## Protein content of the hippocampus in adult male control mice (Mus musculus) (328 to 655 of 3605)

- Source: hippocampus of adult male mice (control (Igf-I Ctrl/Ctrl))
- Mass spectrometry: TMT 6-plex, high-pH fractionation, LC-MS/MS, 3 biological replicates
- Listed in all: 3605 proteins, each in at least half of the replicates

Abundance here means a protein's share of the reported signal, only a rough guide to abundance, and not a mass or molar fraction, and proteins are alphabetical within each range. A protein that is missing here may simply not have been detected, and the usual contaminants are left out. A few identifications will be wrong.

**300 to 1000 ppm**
Aak1 (AP2-associated protein kinase 1); Aars1 (Alanine--tRNA ligase, cytoplasmic); Abr (Active breakpoint cluster region-related protein); Acp1 (Low molecular weight phosphotyrosine protein phosphatase); Actc1/Acta1 (Actin, alpha cardiac muscle 1); Actn4 (Alpha-actinin-4); Actr1a (Alpha-centractin); Actr2 (Actin-related protein 2); Adh5 (Alcohol dehydrogenase class-3); Ahcy (Adenosylhomocysteinase); Ahsa1 (Activator of 90 kDa heat shock protein ATPase homolog 1); Ak3 (GTP:AMP phosphotransferase AK3, mitochondrial); Akap5 (A-kinase anchor protein 5); Akr1a1 (Aldo-keto reductase family 1 member A1); Akr1b1 (Aldo-keto reductase family 1 member B1).
Akr1b10 (aldose reductase); Aldh1l1 (Cytosolic 10-formyltetrahydrofolate dehydrogenase); Aldh2 (Aldehyde dehydrogenase, mitochondrial); Aldh6a1 (Methylmalonate-semialdehyde/malonate-semialdehyde dehydrogenase [acylating], mitochondrial); Aldh7a1 (Alpha-aminoadipic semialdehyde dehydrogenase); Ank3 (Ankyrin-3); Anks1b (Ankyrin repeat and sterile alpha motif domain containing 1B); Anp32a (Acidic leucine-rich nuclear phosphoprotein 32 family member A); Anxa5 (Annexin A5); Ap1b1 (AP-1 complex subunit beta-1); Ap2s1 (AP-2 complex subunit sigma); Ap3b2 (AP-3 complex subunit beta-2); Apoe (Apolipoprotein E); Arhgdia (Rho GDP-dissociation inhibitor 1); Arpc3 (Actin-related protein 2/3 complex subunit 3).
Ass1 (Argininosuccinate synthase); Atl1 (Atlastin-1); Atp1b2 (Sodium/potassium-transporting ATPase subunit beta-2); Atp2b3 (Calcium-transporting ATPase); Atp2b4 (Plasma membrane calcium-transporting ATPase 4); Atp5f1d (ATP synthase F(1) complex subunit delta, mitochondrial); Atp5f1e (ATP synthase F(1) complex subunit epsilon, mitochondrial); Atp5me (ATP synthase F(0) complex subunit e, mitochondrial); Atp6v1d (V-type proton ATPase subunit D); Atp6v1g2 (V-type proton ATPase subunit G 2); Atp6v1h (V-type proton ATPase subunit H); Auh (Methylglutaconyl-CoA hydratase, mitochondrial); Bdh1 (D-beta-hydroxybutyrate dehydrogenase, mitochondrial); Cadm2 (Cell adhesion molecule 2); Calb2 (Calretinin).
Camk2d (Calcium/calmodulin-dependent protein kinase type II subunit delta); Camk4 (Calcium/calmodulin-dependent protein kinase type IV); Cap2 (Adenylyl cyclase-associated protein 2); Capza2 (F-actin-capping protein subunit alpha-2); Capzb (F-actin-capping protein subunit beta); Cct3 (T-complex protein 1 subunit gamma); Cct4 (T-complex protein 1 subunit delta); Cct5 (T-complex protein 1 subunit epsilon); Cct6a (T-complex protein 1 subunit zeta); Cct7 (T-complex protein 1 subunit eta); Cend1 (Cell cycle exit and neuronal differentiation protein 1); Chchd3 (Coiled-coil-helix-coiled-coil-helix domain containing 3); Chmp4b (Charged multivesicular body protein 4b); Cisd1 (CDGSH iron-sulfur domain-containing protein 1); Clasp2 (CLIP-associating protein 2).
Cltb (Clathrin light chain B); Cmpk1 (UMP-CMP kinase); Cnrip1 (CB1 cannabinoid receptor-interacting protein 1); Cops2 (COP9 signalosome complex subunit 2); Cotl1 (Coactosin-like protein); Cox5b (Cytochrome c oxidase subunit 5B, mitochondrial); Cplx1 (Complexin-1); Csrp1 (Cysteine and glycine-rich protein 1); Ctnna2 (Catenin alpha-2); Ctnnb1 (Catenin beta-1); Ctsd (Cathepsin D); Cyc1 (Cytochrome c1, heme protein, mitochondrial); Dbnl (Drebrin-like protein); Dclk1 (Serine/threonine-protein kinase DCLK1); Dctn1 (Dynactin subunit 1).
Dctn2 (Dynactin subunit 2); Ddah1 (N(G),N(G)-dimethylarginine dimethylaminohydrolase 1); Ddb1 (DNA damage-binding protein 1); Ddx3x/D1Pas1 (ATP-dependent RNA helicase DDX3X); Dlg2 (Disks large homolog 2); Dlst (Dihydrolipoyllysine-residue succinyltransferase component of 2-oxoglutarate dehydrogenase complex, mitochondrial); Dnajc5 (DnaJ homolog subfamily C member 5); Dnajc6 (Auxilin); Dnm2 (Dynamin-2); Dpp6 (A-type potassium channel modulatory protein DPP6); Dpysl4 (Dihydropyrimidinase-related protein 4); Echs1 (Enoyl-CoA hydratase, mitochondrial); Eef1b (Elongation factor 1-beta); Ehd3 (EH domain-containing protein 3); Eif4a2 (Eukaryotic initiation factor 4A-II).
Elob (Elongin-B); Epb41l1 (Band 4.1-like protein 1); Epb41l2 (Band 4.1-like protein 2); Erc2 (ERC protein 2); Etfb (Electron transfer flavoprotein subunit beta); Fabp3 (Fatty acid-binding protein, heart); Gad2 (Glutamate decarboxylase 2); Ganab (Neutral alpha-glucosidase AB); Gk (Glycerol kinase); Glo1 (Lactoylglutathione lyase); Glod4 (Glyoxalase domain-containing protein 4); Gmfb (Glia maturation factor beta); Gmps (GMP synthase [glutamine-hydrolyzing]); Gng2 (Guanine nucleotide-binding protein G(I)/G(S)/G(O) subunit gamma-2); Gpd1 (Glycerol-3-phosphate dehydrogenase [NAD(+)], cytoplasmic).
Gpd1l (Glycerol-3-phosphate dehydrogenase 1-like protein); Gpm6b (Neuronal membrane glycoprotein M6-b); Gprin1 (G protein-regulated inducer of neurite outgrowth 1); Gsta4 (Glutathione S-transferase A4); Gstm5 (Glutathione S-transferase Mu 5); Hadha (Trifunctional enzyme subunit alpha, mitochondrial); Hadhb (Trifunctional enzyme subunit beta, mitochondrial); Hebp1 (Heme-binding protein 1); Hmgb1 (High mobility group protein B1); Hnrnpa0 (Heterogeneous nuclear ribonucleoprotein A0); Hnrnpa3 (Heterogeneous nuclear ribonucleoprotein A3); Hnrnpc (Heterogeneous nuclear ribonucleoproteins C1/C2); Hnrnpm (Heterogeneous nuclear ribonucleoprotein M); Hnrnpr (Heterogeneous nuclear ribonucleoprotein Q); Homer1 (Homer protein homolog 1).
Hprt1 (Hypoxanthine-guanine phosphoribosyltransferase); Hspa2 (Heat shock-related 70 kDa protein 2); Iars2 (Isoleucine--tRNA ligase, mitochondrial); Icam5 (Intercellular adhesion molecule 5); Idh2 (Isocitrate dehydrogenase [NADP], mitochondrial); Igsf8 (Immunoglobulin superfamily member 8); Itpa (Inosine triphosphate pyrophosphatase); Kif1a (Kinesin-like protein KIF1A); Kif5c (Kinesin heavy chain isoform 5C); Kpnb1 (Importin subunit beta-1); Lap3 (Cytosol aminopeptidase); Lasp1 (LIM and SH3 domain protein 1); Letm1 (Mitochondrial proton/calcium exchanger protein); Lgi1 (Leucine-rich glioma-inactivated protein 1); Lmnb2 (Lamin-B2).
Lrp1 (Prolow-density lipoprotein receptor-related protein 1); Lrpprc (Leucine-rich PPR motif-containing protein, mitochondrial); Macf1 (Microtubule-actin cross-linking factor 1, isoforms 1/2/3/4); Map4 (Microtubule-associated protein 4); Mt3 (Metallothionein-3); Mtco2 (Cytochrome c oxidase subunit 2); Mycbp2 (E3 ubiquitin-protein ligase MYCBP2); Myh9 (Myosin-9); Myl6 (Myosin light polypeptide 6); Napa (Alpha-soluble NSF attachment protein); Nbea (Neurobeachin); Nckap1 (Nck-associated protein 1); Ndufa10 (NADH dehydrogenase [ubiquinone] 1 alpha subcomplex subunit 10, mitochondrial); Ndufa2 (NADH dehydrogenase [ubiquinone] 1 alpha subcomplex subunit 2); Ndufa5 (NADH dehydrogenase [ubiquinone] 1 alpha subcomplex subunit 5).
Ndufa8 (NADH dehydrogenase [ubiquinone] 1 alpha subcomplex subunit 8); Ndufb1 (NADH dehydrogenase [ubiquinone] 1 beta subcomplex subunit 1); Ndufs2 (NADH dehydrogenase [ubiquinone] iron-sulfur protein 2, mitochondrial); Ndufs3 (NADH dehydrogenase [ubiquinone] iron-sulfur protein 3, mitochondrial); Ndufs4 (NADH dehydrogenase [ubiquinone] iron-sulfur protein 4, mitochondrial); Ndufs6 (NADH dehydrogenase [ubiquinone] iron-sulfur protein 6, mitochondrial); Ndufv1 (NADH dehydrogenase [ubiquinone] flavoprotein 1, mitochondrial); Necap1 (Adaptin ear-binding coat-associated protein 1); Npm1 (Nucleophosmin); Nrcam (Neuronal cell adhesion molecule); Nsfl1c (NSFL1 cofactor p47); Ogt (UDP-N-acetylglucosamine--peptide N-acetylglucosaminyltransferase 110 kDa subunit); Opcml (Opioid binding protein/cell adhesion molecule-like); Otub1 (Ubiquitin thioesterase OTUB1); Oxct1 (Succinyl-CoA:3-ketoacid coenzyme A transferase 1, mitochondrial).
P4hb (Protein disulfide-isomerase); Pabpc1 (Polyadenylate-binding protein 1); Pacs1 (Phosphofurin acidic cluster sorting protein 1); Pak1 (Serine/threonine-protein kinase PAK 1); Pals2 (Protein PALS2); Pc (Pyruvate carboxylase, mitochondrial); Pclo (Protein piccolo); Pcmt1 (Protein-L-isoaspartate(D-aspartate) O-methyltransferase); Pcsk1n (ProSAAS); Pdcd6ip (Programmed cell death 6-interacting protein); Pde1b (Dual specificity calcium/calmodulin-dependent 3',5'-cyclic nucleotide phosphodiesterase 1B); Pde2a (cGMP-dependent 3',5'-cyclic phosphodiesterase); Pdhx (Pyruvate dehydrogenase protein X component, mitochondrial); Pdxk (Pyridoxal kinase); Pea15 (Astrocytic phosphoprotein PEA-15).
Pfn1 (Profilin-1); Pfn2 (Profilin-2); Pgm1 (Phosphoglucomutase-1); Pgm2l1 (Glucose 1,6-bisphosphate synthase); Phf24 (PHD finger protein 24); Phgdh (D-3-phosphoglycerate dehydrogenase); Pi4ka (Phosphatidylinositol 4-kinase alpha); Pip5k1c (Phosphatidylinositol 4-phosphate 5-kinase type-1 gamma); Ppa1 (Inorganic pyrophosphatase); Ppfia3 (Liprin-alpha-3); Ppp1ca (Serine/threonine-protein phosphatase PP1-alpha catalytic subunit); Ppp1r1b (Protein phosphatase 1 regulatory subunit 1B); Ppp1r7 (Protein phosphatase 1 regulatory subunit 7); Ppp1r9b (Neurabin-2); Ppp2ca (Serine/threonine-protein phosphatase 2A catalytic subunit alpha isoform).
Ppp2r2a (Serine/threonine-protein phosphatase 2A 55 kDa regulatory subunit B alpha isoform); Prkca (Protein kinase C alpha type); Prkce (Protein kinase C epsilon type); Prkcsh (Glucosidase 2 subunit beta); Prps1 (Ribose-phosphate pyrophosphokinase 1); Psap (Prosaposin); Psat1 (Phosphoserine aminotransferase); Psma1 (Proteasome subunit alpha type-1); Psmc3 (26S proteasome regulatory subunit 6A); Psmd2 (26S proteasome non-ATPase regulatory subunit 2); Ptk2b (Protein-tyrosine kinase 2-beta); Ptpa (Serine/threonine-protein phosphatase 2A activator); Qdpr (Dihydropteridine reductase); Rab11b/Rab11a (Ras-related protein Rab-11B); Rab14 (Ras-related protein Rab-14).
Rab2a/Rab2b (Ras-related protein Rab-2A); Rab3c (Ras-related protein Rab-3); Rab6b (Ras-related protein Rab-6B); Ran (GTP-binding nuclear protein Ran); Rbmx (RNA-binding motif protein, X chromosome); Rdx (Radixin); Rock2 (Rho-associated protein kinase 2); Rph3a (Rabphilin-3A); Rps19 (Small ribosomal subunit protein eS19); Rps3 (Small ribosomal subunit protein uS3); Rps4x (Small ribosomal subunit protein eS4); Rtn3 (Reticulon-3); Rtn4 (Reticulon-4); Rufy3 (Protein RUFY3); Sars1 (Serine--tRNA ligase, cytoplasmic).
Scn2a (Sodium channel protein type 2 subunit alpha); Scrn1 (Secernin-1); Sdhb (Succinate dehydrogenase [ubiquinone] iron-sulfur subunit, mitochondrial); Sec31a (Protein transport protein Sec31A); Septin8 (Septin-8); Septin9 (Septin-9); Sfpq (Splicing factor, proline- and glutamine-rich); Sfxn3 (Sideroflexin-3); Sgip1 (SH3-containing GRB2-like protein 3-interacting protein 1); Sh3glb2 (Endophilin-B2); Sirt2 (NAD-dependent protein deacetylase sirtuin-2); Slc17a7 (Vesicular glutamate transporter 1); Slc6a11 (Sodium- and chloride-dependent GABA transporter 3); Slc8a2 (Sodium/calcium exchanger 2); Snap91 (Clathrin coat assembly protein AP180).
Sptb (Spectrin beta chain, erythrocytic); Strap (Serine-threonine kinase receptor-associated protein); Stx1a (Syntaxin-1A); Suclg1 (Succinate--CoA ligase [ADP/GDP-forming] subunit alpha, mitochondrial); Sv2b (Synaptic vesicle glycoprotein 2B); Tf (Serotransferrin); Thy1 (Thy-1 membrane glycoprotein); Tln2 (Talin-2); Tmod2 (Tropomodulin-2); Tomm70 (Mitochondrial import receptor subunit TOM70); Tpm3-rs7 (Tropomyosin 3, related sequence 7); Tpp2 (Tripeptidyl-peptidase 2); Tubb5 (Tubulin beta-5 chain); Txn (Thioredoxin); Ube2n (Ubiquitin-conjugating enzyme E2 N).
Ube2v1 (Ubiquitin-conjugating enzyme E2 variant 1); Ube2v2 (Ubiquitin-conjugating enzyme E2 variant 2); Uqcrh (Cytochrome b-c1 complex subunit 6, mitochondrial); Uqcrq (Cytochrome b-c1 complex subunit 8); Usp5 (Ubiquitin carboxyl-terminal hydrolase 5); Usp9x (Ubiquitin carboxyl-terminal hydrolase 9X); Vapa (Vesicle-associated membrane protein-associated protein A); Vat1l (Synaptic vesicle membrane protein VAT-1 homolog-like); Vcan (Versican core protein); Vcl (Vinculin); Vps29 (Vacuolar protein sorting-associated protein 29); Xpnpep1 (Xaa-Pro aminopeptidase 1); Yars1 (Tyrosine--tRNA ligase, cytoplasmic); Ywhah (14-3-3 protein eta); Ywhaq (14-3-3 protein theta).

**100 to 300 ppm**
Add2 (Beta-adducin); Arhgef2 (Rho guanine nucleotide exchange factor 2); Arpc5l (Actin-related protein 2/3 complex subunit 5-like protein); Atad3a (ATPase family AAA domain-containing protein 3A); Capn2 (Calpain-2 catalytic subunit); Cdk5 (Cyclin-dependent kinase 5); Chchd6 (MICOS complex subunit Mic25); Cplx2 (Complexin-2); Ddt (D-dopachrome decarboxylase); Ddx1 (ATP-dependent RNA helicase DDX1); Dnm3 (Dynamin-3); Dstn (Destrin); Dync1i1 (Cytoplasmic dynein 1 intermediate chain 1); Eif4a1 (Eukaryotic initiation factor 4A-I); Eif4h (Eukaryotic translation initiation factor 4H); Epb41 (Protein 4.1); Etfdh (Electron transfer flavoprotein-ubiquinone oxidoreductase, mitochondrial).
Flot1 (Flotillin-1); Gnaq (Guanine nucleotide-binding protein G(q) subunit alpha); Gphn (Gephyrin); Grin2b (Glutamate receptor ionotropic, NMDA 2B); Grm5 (Metabotropic glutamate receptor 5); Hars1 (Histidine--tRNA ligase, cytoplasmic); Hint1 (Adenosine 5'-monophosphoramidase HINT1); Impa1 (Inositol monophosphatase 1); Iqsec1 (IQ motif and SEC7 domain-containing protein 1); L1cam (Neural cell adhesion molecule L1); Lmnb1 (Lamin-B1); Madd (MAP kinase-activating death domain protein); Mgll (Monoglyceride lipase); Mthfd1 (C-1-tetrahydrofolate synthase, cytoplasmic); Ndufb10 (NADH dehydrogenase [ubiquinone] 1 beta subcomplex subunit 10); Ndufb4 (NADH dehydrogenase [ubiquinone] 1 beta subcomplex subunit 4); Ndufs5 (NADH dehydrogenase [ubiquinone] iron-sulfur protein 5).
Nebl (LIM zinc-binding domain-containing Nebulette); Nipsnap1 (Protein NipSnap homolog 1); Nono (Non-POU domain-containing octamer-binding protein); Nudt3 (Diphosphoinositol polyphosphate phosphohydrolase 1); Pdxp (Chronophin); Pgrmc1 (Membrane-associated progesterone receptor component 1); Plpbp (Pyridoxal phosphate homeostasis protein); Pold1 (DNA polymerase delta catalytic subunit); Prkaca (cAMP-dependent protein kinase catalytic subunit alpha); Prkar2a (cAMP-dependent protein kinase type II-alpha regulatory subunit); Psma6 (Proteasome subunit alpha type-6); Psma7 (Proteasome subunit alpha type-7); Psmd1 (26S proteasome non-ATPase regulatory subunit 1); Pygm (Glycogen phosphorylase, muscle form); Reep5 (Receptor expression-enhancing protein 5); Rpl3 (Large ribosomal subunit protein uL3); Rplp0 (Large ribosomal subunit protein uL10).
Rps3a (Small ribosomal subunit protein eS1); Sbf1 (Myotubularin-related protein 5); Scg2 (Secretogranin-2); Sfxn5 (Sideroflexin-5); Thop1 (Thimet oligopeptidase); Usp8 (Ubiquitin carboxyl-terminal hydrolase 8); Vat1 (Synaptic vesicle membrane protein VAT-1 homolog).